## 5563554 (Peroxisome assembly factor-2 (peroxisomal-type ATPase 1)), Aedes aegypti

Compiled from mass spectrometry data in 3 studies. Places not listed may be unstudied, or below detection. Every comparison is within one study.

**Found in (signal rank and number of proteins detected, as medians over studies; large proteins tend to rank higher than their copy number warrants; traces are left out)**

- Aag-2 cells: #43 of 1400 (1 study)
- Aag-2 cells (Aedes aegypti with Chikungunya virus): #52 of 1300 (1 study)
- testis (Aedes aegypti with Wolbachia pipientis): #120 of 2400 (1 study)
- larva: #600 of 860 (1 study)

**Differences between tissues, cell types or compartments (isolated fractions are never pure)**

- early embryo vs testis — Aedes aegypti — quantified only in testis (n=3)